Protein abundance in parental human LNCaP prostate cancer cells grown in 2D culture (rows 1–243 of 1949)

LNCaP is an androgen-sensitive human prostate adenocarcinoma cell line that expresses the androgen receptor (AR) and secretes prostate-specific antigen. Parental cells grown as monolayers in serum-containing RPMI were lysed in urea, digested with Lys-C and trypsin, and analysed by label-free LC-MS/MS. They serve as the reference for derivatives made resistant to AR inhibitors.

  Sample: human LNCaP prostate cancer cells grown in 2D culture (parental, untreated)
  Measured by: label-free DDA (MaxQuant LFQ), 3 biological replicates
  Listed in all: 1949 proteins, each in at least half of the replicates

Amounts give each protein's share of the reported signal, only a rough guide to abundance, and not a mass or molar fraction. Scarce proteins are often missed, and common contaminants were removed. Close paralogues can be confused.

  HSPD1, 60 kDa heat shock protein, mitochondrial | 2%
  H4C1, Histone H4 | 1.3%
  CKB, Creatine kinase B-type | 1.2%
  ENO1, Alpha-enolase | 1.1%
  TPI1, Triosephosphate isomerase | 1.1%
  HSP90AA1, Heat shock protein HSP 90-alpha | 0.88%
  PKM, Pyruvate kinase PKM | 0.85%
  ATP5F1B, ATP synthase F(1) complex subunit beta, mitochondrial | 0.83%
  MDH2, Malate dehydrogenase, mitochondrial | 0.82%
  EEF2, Elongation factor 2 | 0.82%
  ALDOA, Fructose-bisphosphate aldolase A | 0.8%
  HNRNPA2B1, Heterogeneous nuclear ribonucleoproteins A2/B1 | 0.77%
  PRDX1, Peroxiredoxin-1 | 0.77%
  HSPA8, Heat shock cognate 71 kDa protein | 0.72%
  FASN, Fatty acid synthase | 0.71%
  ATP5F1A, ATP synthase F(1) complex subunit alpha, mitochondrial | 0.67%
  PPIA, Peptidyl-prolyl cis-trans isomerase A | 0.67%
  HSP90AB1, Heat shock protein HSP 90-beta | 0.63%
  HSPA5, Endoplasmic reticulum chaperone BiP | 0.62%
  PFN1, Profilin-1 | 0.59%
  SELENBP1, Methanethiol oxidase | 0.58%
  PGK1, Phosphoglycerate kinase 1 | 0.58%
  YWHAE, 14-3-3 protein epsilon | 0.57%
  HSP90B1, Endoplasmin | 0.56%
  EEF1A1/EEF1A1P5, Elongation factor 1-alpha 1 | 0.54%
  HSPA9, Stress-70 protein, mitochondrial | 0.53%
  PHGDH, D-3-phosphoglycerate dehydrogenase | 0.51%
  PDIA3, Protein disulfide-isomerase A3 | 0.5%
  PRDX2, Peroxiredoxin-2 | 0.49%
  NCL, Nucleolin | 0.48%
  P4HB, Protein disulfide-isomerase | 0.48%
  MYH9, Myosin-9 | 0.47%
  CALR, Calreticulin | 0.46%
  VCP, Transitional endoplasmic reticulum ATPase | 0.45%
  FKBP4, Peptidyl-prolyl cis-trans isomerase FKBP4 | 0.44%
  NPM1, Nucleophosmin | 0.44%
  HSPB1, Heat shock protein beta-1 | 0.43%
  PEBP1, Phosphatidylethanolamine-binding protein 1 | 0.42%
  C1QBP, Complement component 1 Q subcomponent-binding protein, mitochondrial | 0.42%
  PGAM1, Phosphoglycerate mutase 1 | 0.41%
  PRDX6, Peroxiredoxin-6 | 0.4%
  LDHA, L-lactate dehydrogenase A chain | 0.4%
  RPL4, Large ribosomal subunit protein uL4 | 0.37%
  RPL6, Large ribosomal subunit protein eL6 | 0.37%
  HNRNPC, Heterogeneous nuclear ribonucleoproteins C1/C2 | 0.36%
  YWHAG, 14-3-3 protein gamma | 0.36%
  CLTC, Clathrin heavy chain 1 | 0.36%
  KRT18, Keratin, type I cytoskeletal 18 | 0.35%
  YWHAZ, 14-3-3 protein zeta/delta | 0.34%
  PSAT1, Phosphoserine aminotransferase | 0.33%
  HNRNPU, Heterogeneous nuclear ribonucleoprotein U | 0.33%
  PPIB, Peptidyl-prolyl cis-trans isomerase B | 0.33%
  KRT8, Keratin, type II cytoskeletal 8 | 0.31%
  CNDP2, Cytosolic non-specific dipeptidase | 0.31%
  PDIA4, Protein disulfide-isomerase A4 | 0.31%
  CFL1, Cofilin-1 | 0.3%
  GOT2, Aspartate aminotransferase, mitochondrial | 0.3%
  PARK7, Parkinson disease protein 7 | 0.29%
  RAN, GTP-binding nuclear protein Ran | 0.29%
  EPRS1, Bifunctional glutamate/proline--tRNA ligase | 0.28%
  TUFM, Elongation factor Tu, mitochondrial | 0.28%
  RACK1, Small ribosomal subunit protein RACK1 | 0.27%
  PRDX3, Thioredoxin-dependent peroxide reductase, mitochondrial | 0.27%
  HMGB1/HMGB1P1, High mobility group protein B1 | 0.26%
  SORD, Sorbitol dehydrogenase | 0.26%
  SHMT2, Serine hydroxymethyltransferase, mitochondrial | 0.26%
  TUBB, Tubulin beta chain | 0.25%
  STIP1, Stress-induced-phosphoprotein 1 | 0.25%
  EEF1G, Elongation factor 1-gamma | 0.25%
  FH, Fumarate hydratase, mitochondrial | 0.24%
  SFPQ, Splicing factor, proline- and glutamine-rich | 0.24%
  ACTN4, Alpha-actinin-4 | 0.24%
  ETFA, Electron transfer flavoprotein subunit alpha, mitochondrial | 0.24%
  AHCY, Adenosylhomocysteinase | 0.24%
  UBA1, Ubiquitin-like modifier-activating enzyme 1 | 0.24%
  PARP1, Poly [ADP-ribose] polymerase 1 | 0.24%
  AARS1, Alanine--tRNA ligase, cytoplasmic | 0.23%
  RPSA, Small ribosomal subunit protein uS2 | 0.23%
  GPI, Glucose-6-phosphate isomerase | 0.23%
  MIF, Macrophage migration inhibitory factor | 0.23%
  CAT, Catalase | 0.23%
  HNRNPM, Heterogeneous nuclear ribonucleoprotein M | 0.23%
  RPS8, Small ribosomal subunit protein eS8 | 0.23%
  XRCC5, X-ray repair cross-complementing protein 5 | 0.23%
  SND1, Staphylococcal nuclease domain-containing protein 1 | 0.22%
  GLO1, Lactoylglutathione lyase | 0.22%
  PHB1, Prohibitin 1 | 0.22%
  XRCC6, X-ray repair cross-complementing protein 6 | 0.22%
  CCT8, T-complex protein 1 subunit theta | 0.22%
  CKMT1A, Creatine kinase U-type, mitochondrial | 0.22%
  ECHS1, Enoyl-CoA hydratase, mitochondrial | 0.21%
  EEF1A2, Elongation factor 1-alpha 2 | 0.21%
  RPL8, Large ribosomal subunit protein uL2 | 0.21%
  ATIC, Bifunctional purine biosynthesis protein ATIC | 0.21%
  HSPE1, 10 kDa heat shock protein, mitochondrial | 0.21%
  CCT6A, T-complex protein 1 subunit zeta | 0.21%
  VDAC1, Non-selective voltage-gated ion channel VDAC1 | 0.2%
  PRKDC, DNA-dependent protein kinase catalytic subunit | 0.2%
  YWHAB, 14-3-3 protein beta/alpha | 0.2%
  PSAP, Prosaposin | 0.2%
  PRKCSH, Glucosidase 2 subunit beta | 0.2%
  CCT2, T-complex protein 1 subunit beta | 0.2%
  RPL3, Large ribosomal subunit protein uL3 | 0.2%
  IDH1, Isocitrate dehydrogenase [NADP] cytoplasmic | 0.2%
  TRIM28, Transcription intermediary factor 1-beta | 0.19%
  SSB, Lupus La protein | 0.19%
  PAICS, Bifunctional phosphoribosylaminoimidazole carboxylase/phosphoribosylaminoimidazole succinocarboxamide synthetase | 0.19%
  RPL7A, Large ribosomal subunit protein eL8 | 0.19%
  ETFB, Electron transfer flavoprotein subunit beta | 0.19%
  SOD1, Superoxide dismutase [Cu-Zn] | 0.19%
  RPL15, Large ribosomal subunit protein eL15 | 0.18%
  ARHGDIA, Rho GDP-dissociation inhibitor 1 | 0.18%
  EIF4A1, Eukaryotic initiation factor 4A-I | 0.18%
  PA2G4, Proliferation-associated protein 2G4 | 0.18%
  RPL7, Large ribosomal subunit protein uL30 | 0.18%
  TCP1, T-complex protein 1 subunit alpha | 0.18%
  NME2, Nucleoside diphosphate kinase B | 0.18%
  FLNB, Filamin-B | 0.18%
  LMNB1, Lamin-B1 | 0.18%
  RPS12, Small ribosomal subunit protein eS12 | 0.18%
  MATR3, Matrin-3 | 0.18%
  AKR1A1, Aldo-keto reductase family 1 member A1 | 0.18%
  TARS1, Threonine--tRNA ligase 1, cytoplasmic | 0.17%
  LDHB, L-lactate dehydrogenase B chain | 0.17%
  RPL23A, Large ribosomal subunit protein uL23 | 0.17%
  IMPDH2, Inosine-5'-monophosphate dehydrogenase 2 | 0.17%
  CCT5, T-complex protein 1 subunit epsilon | 0.17%
  GDI2, Rab GDP dissociation inhibitor beta | 0.17%
  RPS3, Small ribosomal subunit protein uS3 | 0.17%
  RPL27A, Large ribosomal subunit protein uL15 | 0.17%
  ACAT1, Acetyl-CoA acetyltransferase, mitochondrial | 0.17%
  TALDO1, Transaldolase | 0.17%
  NONO, Non-POU domain-containing octamer-binding protein | 0.17%
  PPA1, Inorganic pyrophosphatase | 0.17%
  TXNRD1, Thioredoxin reductase 1, cytoplasmic | 0.17%
  TXN, Thioredoxin | 0.17%
  DHX9, ATP-dependent RNA helicase A | 0.17%
  YWHAQ, 14-3-3 protein theta | 0.17%
  CALM2, Calmodulin | 0.17%
  JPT1, Jupiter microtubule associated homolog 1 | 0.16%
  RANBP1, Ran-specific GTPase-activating protein | 0.16%
  APEX1, DNA repair nuclease/redox regulator APEX1 | 0.16%
  CS, Citrate synthase, mitochondrial | 0.16%
  RPS3A, Small ribosomal subunit protein eS1 | 0.16%
  RPS4X/RPS4Y2, Small ribosomal subunit protein eS4, X isoform | 0.16%
  MYL6, Myosin light polypeptide 6 | 0.16%
  HNRNPA0, Heterogeneous nuclear ribonucleoprotein A0 | 0.15%
  GSR, Glutathione reductase, mitochondrial | 0.15%
  HYOU1, Hypoxia up-regulated protein 1 | 0.15%
  EIF5A/EIF5AL1, Eukaryotic translation initiation factor 5A-1 | 0.15%
  HINT1, Adenosine 5'-monophosphoramidase HINT1 | 0.15%
  PTGES3, Prostaglandin E synthase 3 | 0.15%
  MME, Neprilysin | 0.15%
  RPL19, Large ribosomal subunit protein eL19 | 0.14%
  HSD17B10, 3-hydroxyacyl-CoA dehydrogenase type-2 | 0.14%
  PABPC1, Polyadenylate-binding protein 1 | 0.14%
  CCT3, T-complex protein 1 subunit gamma | 0.14%
  RPL5, Large ribosomal subunit protein uL18 | 0.14%
  RPS2, Small ribosomal subunit protein uS5 | 0.14%
  FLNA, Filamin-A | 0.14%
  H1-5, Histone H1.5 | 0.14%
  GARS1, Glycine--tRNA ligase | 0.14%
  CSE1L, Exportin-2 | 0.14%
  RPLP2, Large ribosomal subunit protein P2 | 0.14%
  HSPA1B/HSPA1A, Heat shock 70 kDa protein 1B | 0.14%
  PGD, 6-phosphogluconate dehydrogenase, decarboxylating | 0.14%
  MDH1, Malate dehydrogenase, cytoplasmic | 0.14%
  ANP32A, Acidic leucine-rich nuclear phosphoprotein 32 family member A | 0.14%
  RPL30, Large ribosomal subunit protein eL30 | 0.13%
  NAP1L1, Nucleosome assembly protein 1-like 1 | 0.13%
  RPN1, Dolichyl-diphosphooligosaccharide--protein glycosyltransferase subunit 1 | 0.13%
  H2AZ2/H2AZ1, Histone H2A.V | 0.13%
  ANXA5, Annexin A5 | 0.13%
  HSPA4, Heat shock 70 kDa protein 4 | 0.13%
  RPS20, Small ribosomal subunit protein uS10 | 0.13%
  UQCRC1, Cytochrome b-c1 complex subunit 1, mitochondrial | 0.13%
  RPS7, Small ribosomal subunit protein eS7 | 0.13%
  CSTB, Cystatin-B | 0.13%
  HSD17B4, Peroxisomal multifunctional enzyme type 2 | 0.13%
  ECH1, Delta(3,5)-Delta(2,4)-dienoyl-CoA isomerase, mitochondrial | 0.13%
  LRPPRC, Leucine-rich PPR motif-containing protein, mitochondrial | 0.12%
  GOT1, Aspartate aminotransferase, cytoplasmic | 0.12%
  DDT/DDTL, D-dopachrome decarboxylase | 0.12%
  CLIC1, Chloride intracellular channel protein 1 | 0.12%
  UQCRC2, Cytochrome b-c1 complex subunit 2, mitochondrial | 0.12%
  PHB2, Prohibitin-2 | 0.12%
  RCN1, Reticulocalbin-1 | 0.12%
  TXNDC17, Thioredoxin domain-containing protein 17 | 0.12%
  NUDC, Nuclear migration protein nudC | 0.12%
  RPL21, Large ribosomal subunit protein eL21 | 0.12%
  PTBP1, Polypyrimidine tract-binding protein 1 | 0.12%
  RPL12, Large ribosomal subunit protein uL11 | 0.12%
  CPNE3, Copine-3 | 0.12%
  RPLP1, Large ribosomal subunit protein P1 | 0.12%
  BLVRB, Flavin reductase (NADPH) | 0.12%
  CYCS, Cytochrome c | 0.11%
  KPNB1, Importin subunit beta-1 | 0.11%
  PYCR1, Pyrroline-5-carboxylate reductase 1, mitochondrial | 0.11%
  KHSRP, Far upstream element-binding protein 2 | 0.11%
  FUBP1, Far upstream element-binding protein 1 | 0.11%
  HNRNPF, Heterogeneous nuclear ribonucleoprotein F | 0.11%
  RPL10A, Large ribosomal subunit protein uL1 | 0.11%
  PRDX4, Peroxiredoxin-4 | 0.11%
  RPL32, Large ribosomal subunit protein eL32 | 0.11%
  ASNS, Asparagine synthetase [glutamine-hydrolyzing] | 0.11%
  RPL18, Large ribosomal subunit protein eL18 | 0.11%
  VARS1, Valine--tRNA ligase | 0.11%
  YARS1, Tyrosine--tRNA ligase, cytoplasmic | 0.11%
  HNRNPA1, Heterogeneous nuclear ribonucleoprotein A1 | 0.11%
  PRDX5, Peroxiredoxin-5, mitochondrial | 0.11%
  RPS19, Small ribosomal subunit protein eS19 | 0.11%
  MAP1B, Microtubule-associated protein 1B | 0.11%
  YBX1, Y-box-binding protein 1 | 0.11%
  ERH, Enhancer of rudimentary homolog | 0.11%
  RPS14, Small ribosomal subunit protein uS11 | 0.11%
  DYNC1H1, Cytoplasmic dynein 1 heavy chain 1 | 0.11%
  HADH, Hydroxyacyl-coenzyme A dehydrogenase, mitochondrial | 0.11%
  TBCA, Tubulin-specific chaperone A | 0.11%
  MAP4, Microtubule-associated protein 4 | 0.11%
  CACYBP, Calcyclin-binding protein | 0.11%
  RPS6, Small ribosomal subunit protein eS6 | 0.11%
  ACLY, ATP-citrate synthase | 0.11%
  RPS9, Small ribosomal subunit protein uS4 | 0.11%
  NASP, Nuclear autoantigenic sperm protein | 0.11%
  RPS15, Small ribosomal subunit protein uS19 | 0.11%
  VDAC2, Non-selective voltage-gated ion channel VDAC2 | 0.1%
  NACA, Nascent polypeptide-associated complex subunit alpha | 0.1%
  STAM, Signal transducing adapter molecule 1 | 0.1%
  TPM3, Tropomyosin alpha-3 chain | 0.1%
  PDIA6, Protein disulfide-isomerase A6 | 0.1%
  DLD, Dihydrolipoyl dehydrogenase, mitochondrial | 0.1%
  RPL22L1, Ribosomal protein eL22-like | 0.1%
  SLC25A3, Solute carrier family 25 member 3 | 0.1%
  EPHX1, Epoxide hydrolase 1 | 0.1%
  CBX3, Chromobox protein homolog 3 | 0.1%
  WDR1, WD repeat-containing protein 1 | 0.1%
  GSTM3, Glutathione S-transferase Mu 3 | 0.1%
  TRAP1, Heat shock protein 75 kDa, mitochondrial | 0.1%
  ACO2, Aconitate hydratase, mitochondrial | 0.1%
  PSMA5, Proteasome subunit alpha type-5 | 0.1%
  S100A11, Protein S100-A11 | 0.099%
  CCT4, T-complex protein 1 subunit delta | 0.098%
  NARS1, Asparagine--tRNA ligase, cytoplasmic | 0.098%

Mitochondrial and cytosolic chaperones (HSPD1, HSP90, HSPA8) and glycolytic enzymes such as ENO1, TPI1, PKM, ALDOA and PGK1 make up much of the top of the list. Fatty acid synthase (FASN) ranks among the most abundant proteins, in keeping with the strongly lipogenic character of prostate cancer cells.